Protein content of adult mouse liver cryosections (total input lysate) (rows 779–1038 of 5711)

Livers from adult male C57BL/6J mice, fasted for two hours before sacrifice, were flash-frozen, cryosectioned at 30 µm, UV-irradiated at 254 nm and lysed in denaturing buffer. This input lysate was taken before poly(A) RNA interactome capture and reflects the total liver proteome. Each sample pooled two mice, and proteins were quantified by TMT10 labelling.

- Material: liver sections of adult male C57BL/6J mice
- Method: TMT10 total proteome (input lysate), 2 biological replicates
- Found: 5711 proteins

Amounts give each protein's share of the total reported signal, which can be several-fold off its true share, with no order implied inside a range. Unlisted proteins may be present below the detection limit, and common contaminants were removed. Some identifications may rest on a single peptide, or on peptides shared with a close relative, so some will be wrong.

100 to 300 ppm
- A0A140T8T3 Protein Rps18-ps3
- A0A140T8V3 Protein Vdac3-ps1
- Aadat
- Abat
- Abca6
- Abcc6
- Abcf1
- Acbd5
- Acox3
- Acss3
- Actr2
- Adss
- Afmid
- Akr1c19
- Aldh5a1
- Ank1
- Ank3
- Anp32a
- Anxa2
- Apoa4
- Arfgef1
- As3mt
- Asph
- Atl3
- Atp2b1
- Atxn2
- Auh
- Baat
- Bbox1
- Bcat2
- Blmh
- Bpnt1
- Bsg
- Capn1
- Caprin1
- Capzb
- Cbr1
- Cd36
- Cdh2
- Ces1c
- Ces3b
- Cfh
- Chd4
- Clip1
- Clpx
- Cmas
- Cnot1
- Col14a1
- Col18a1
- Coq8a
- Coro1c
- Cpne1
- Cryab
- Cul1
- Cul2
- Cyb5b
- Cyc1
- Cyp27a1
- Cyp2c23
- Cyp2d10
- Cyp2d26
- Dcxr
- Ddah1
- Ddc
- Ddi2
- Ddx21
- Dhcr7
- Dhrs7
- Dnaja2
- Dnajc13
- Dnajc3
- Dnm1l
- Dnpep
- Dpp7
- Eef1d
- Efl1
- Eftud2
- Ehd3
- Eif3i
- Eif4g2
- Elavl1
- Emc1
- F2
- Fech
- Flii
- Flnc
- Flot2
- Fscn1
- Gaa
- Gc
- Gcat
- Gjb1
- Glod4
- Gne
- Gsr
- Gsta3
- H1-2
- H6pd
- Hacd2
- Hmgb1
- Hmgcs1
- Hmgn5
- Hnmt
- Hnrnpf
- Hnrnpul2
- Hrg
- Hsd17b11
- Hsd17b6
- Hsd3b6
- Hsdl2
- Icam5
- Idh3g
- Ighm
- Itga1
- Itih1
- Keg1
- Kif21a
- L2hgdh
- Lactb
- Lama4
- Lamp2
- Larp1
- Lasp1
- Lbr
- Ldhd
- Lgals9
- Lima1
- Maoa
- Map4
- Metap1
- Mettl26
- Mri1
- Mrpl21
- Mtor
- Mug2
- Myh14
- Myl6
- Naa15
- Nampt
- Naprt
- Nars1
- Nckap1
- Ncln
- Ndufs3
- Nedd4
- Nop56
- Nqo2
- Nsdhl
- Nsfl1c
- Parp1
- Pbld1
- Pcdh1
- Pcyox1
- Pdia5
- Pfkfb1
- Pgm3
- Pi4ka
- Picalm
- Pik3ap1
- Pitrm1
- Pmpca
- Polr2a
- Polr2b
- Pon3
- Ppif
- Ppm1b
- Prkcsh
- Prpf40a
- Psma1
- Psmb7
- Psmd12
- Psmd14
- Psmd6
- Psme1
- Ptcd3
- Pter
- Ptgr2
- Ptpn6
- Pygb
- Q91V76
- Rab10
- Rbbp4
- Reep6
- Retsat
- Rmdn3
- Rnpep
- Rpl10
- Rpl27a
- Rtcb
- Rtn4
- Ruvbl2
- Safb
- Sbds
- Scly
- Scpep1
- Sec23ip
- Sec24a
- Sec24d
- Sec61a1
- Sec62
- Sept2
- Septin9
- Serpinf2
- Sf3b2
- Sfpq
- Slc10a1
- Slc25a10
- Slc2a2
- Slc4a1
- Sltm
- Sntb1
- Soat2
- Sorbs2
- Spcs2
- Spta1
- Sqor
- Srp68
- Srrt
- Srsf2
- Srsf3
- Srsf5
- Ssr4
- Stat3
- Steap4
- Strap
- Stt3b
- Sub1
- Syne1
- Tm9sf2
- Tm9sf3
- Tmed2
- Tmem135
- Tmpo
- Tnks1bp1
- Trim25
- Trim28
- Ttc38
- Ttc39c
- Twf1
- Txn
- Txndc5
- Txnrd1
- Txnrd2
- U2surp
- Ugt3a2
- Umps
- Upf1
- Usp47
- Usp5
- Usp7
- Vdac1
- Vps26a
- Vps35l
- Washc2
- Xpo7
- Zadh2
- Zc3h15
- Zc3h18
- Zfp638
- Zfyve16